Mus musculus Mitochondrial ubiquitin ligase activator of NFKB 1 (Mul1)

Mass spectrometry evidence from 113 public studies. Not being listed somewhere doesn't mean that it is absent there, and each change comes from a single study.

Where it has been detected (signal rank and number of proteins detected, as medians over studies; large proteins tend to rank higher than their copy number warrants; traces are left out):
• MIN6 cells; #1800 of 8300 (1 study)
• hepatocytes; #2200 of 7100 (2 studies, 1900 to 2500)
• cardiomyocytes; #2000 of 5800 (2 studies, 1700 to 2400)
• skeletal muscle fibers; #1200 of 1800 (1 study)
• colon epithelium (Mus musculus with Citrobacter rodentium); #2400 of 6300 (1 study)
• heart left ventricle; #2300 of 5100 (2 studies, 2200 to 2400)
• intestinal epithelial cells; #2900 of 7300 (1 study)
• colon epithelial cells; #2900 of 7300 (2 studies, 2400 to 3500)
• somites; #3100 of 7500 (1 study)
• quadriceps muscle; #2300 of 4200 (2 studies, 1700 to 3000)
• brain endothelial cells; #2900 of 6400 (2 studies, 1300 to 4500)
• heart; #2600 of 4800 (14 studies, middle half 2400 to 3000)
• gastric epithelial cells; #2500 of 4400 (1 study)
• E0771 cells; #3100 of 6000 (1 study)
• right ventricle; #2800 of 4900 (3 studies, 2600 to 3300)
• brown adipose tissue; #3100 of 6000 (4 studies, 2100 to 4000)
• dorsal root ganglion; #3600 of 7900 (3 studies, 2900 to 3800)
• full-grown oocytes; #2700 of 4200 (1 study)
• left atrium; #3000 of 5300 (2 studies, 2900 to 3100)
• left ventricle; #2900 of 4900 (4 studies, 2600 to 3100)
• right atrium; #3200 of 5500 (2 studies, 3100 to 3200)
• gastrocnemius muscle; #2800 of 4300 (2 studies, 2200 to 3400)
• primary neurons; #4200 of 9200 (1 study)
• diaphragm; #3500 of 6100 (1 study)
• liver; #3700 of 6800 (21 studies, middle half 3500 to 4100)
• kidney tubules; #3600 of 6100 (2 studies, 3300 to 3800)
• glomeruli; #4500 of 9700 (1 study)
• mini-oocytes; #3600 of 6000 (1 study)
• soleus muscle; #3300 of 5100 (2 studies, 3200 to 3400)
• striatum; #4100 of 7700 (2 studies, 3900 to 4200)
• cerebral cortex; #4100 of 7100 (4 studies, 3300 to 5500)
• embryonic stem cells; #4000 of 6800 (3 studies, 1700 to 4500)
• hippocampus; #4200 of 6900 (4 studies, 1800 to 4800)
• skeletal muscle; #4000 of 6200 (2 studies, 2300 to 5700)
• colon; #4600 of 8200 (2 studies, 4500 to 4700)
• kidney; #4300 of 7000 (8 studies, middle half 3400 to 5100)
• brain; #4600 of 7700 (8 studies, middle half 3700 to 4800)
• Th17 cells; #4100 of 6000 (1 study)
• cerebellum; #4200 of 6300 (2 studies, 4000 to 4400)
• spinal cord macrophages; #5100 of 8400 (1 study)
• embryonic fibroblasts; #4700 of 7000 (4 studies, 2700 to 5400)
• microglia; #5200 of 8500 (2 studies, 4900 to 5500)
• thalamus; #5500 of 8800 (1 study)
• CD8+ T cells; #5200 of 7700 (1 study)
• B16-F10 cells; #5200 of 7400 (1 study)
• IMG microglial cells; #5500 of 8300 (1 study)
• BV-2 cells; #5500 of 8100 (1 study)
• subcutaneous adipose tissue; #5800 of 8700 (1 study)
• pancreas; #5500 of 7900 (1 study)
• visceral adipose tissue; #6000 of 8700 (1 study)
• kidney glomerulus; #6100 of 8800 (1 study)

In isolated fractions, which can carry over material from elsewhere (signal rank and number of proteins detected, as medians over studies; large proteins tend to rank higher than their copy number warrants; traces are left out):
• hippocampus, P2 membrane fraction; #210 of 2900 (1 study)
• brain and spinal cord, myelin; #400 of 4400 (1 study)
• hippocampus, synaptosomes; #750 of 3100 (1 study)
• heart, membranes; #1200 of 4900 (1 study)

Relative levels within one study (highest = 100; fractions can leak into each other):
• dorsal root ganglion 100, dorsal spinal cord 45
• fractions of 4T1 cells: blebbisomes 100, motile vesicles 66, 2800 g pellet 30, large extracellular vesicles 12

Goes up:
• activated vs naive [primary B cells from mouse lymph nodes]: quantified only in Activated control (n=3)
• 4 weeks vs 1 week of age [brain of C57BL/6J mice]: 1.9x (n=9)
• CD3/CD28 activation for 48 h vs non-stimulated, empty vector [primary CD4+ T cells from mice transduced with an empty vector]: quantified only in Control 48 h (n=4)
• CD3/CD28 stimulation for 48 h vs not stimulated, Foxk1 knockout [CD8+ T cells from wild-type mice]: 2.4x (n=4)
• 4 weeks vs 1 week of age [kidney of C57BL/6J mice]: 1.7x (n=10)
• siRNA knockdown vs negative control siRNA [cultured NG2-positive pericytes from mouse skin]: 2.3x (n=3)
• 24 h 2D culture of primary hepatocytes vs whole liver [primary hepatocytes isolated from liver of adult male C57BL/6NTac mice and 2D-cultured vs liver of adult male C57BL/6NTac mice]: quantified only in Cultured 24 h (n=8)
• cold (5 °C) vs thermoneutral (30 °C), 3 weeks [subcutaneous white adipose tissue of male C57BL/6J mice]: 2.1x (n=5)

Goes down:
• rapamycin vs no rapamycin, both with anti-IgM + anti-CD40 + IL-4 [primary B cells from mouse lymph nodes, activated in culture]: quantified only in IgM+CD40+IL-4 (n=3)
• heterozygous Chchd10 mutant knock-in vs wild type [heart tissue of mice]: 1.7x (n=4)
• 8F mini-oocytes (day 21) vs in vivo fully grown oocytes [oocyte-like cells (mini-oocytes) induced in culture from mouse embryonic stem cells vs fully grown oocytes collected from ovaries of mice]: 1.6x (n=3)
• Pkp2 conditional knockout vs control [right ventricle of mice]: 1.5x (n=5)

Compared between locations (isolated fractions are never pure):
• MoVes vs large EVs [extracellular vesicles from mouse 4T1 breast cancer cells]: 4.8x higher (n=3)
• isolated brain endothelial cells vs full brain tissue [Mus musculus]: quantified only in Brain endothelial cells (n=4)
• dorsal spinal cord vs dorsal root ganglia [Mus musculus]: 2.1x lower (n=6)